NamA family oxidoreductase (HVO_1022) in Haloferax volcanii

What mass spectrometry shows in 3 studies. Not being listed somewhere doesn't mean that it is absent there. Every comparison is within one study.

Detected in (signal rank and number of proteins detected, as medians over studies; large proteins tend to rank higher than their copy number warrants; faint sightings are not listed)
cultured cells  #240 of 2100 (2 studies, 230 to 240)

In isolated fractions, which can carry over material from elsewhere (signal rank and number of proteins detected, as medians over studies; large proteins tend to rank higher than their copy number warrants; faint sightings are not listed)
cultured cells, soluble fraction  #510 of 2200 (1 study)
cultured cells, membranes  #620 of 2200 (1 study)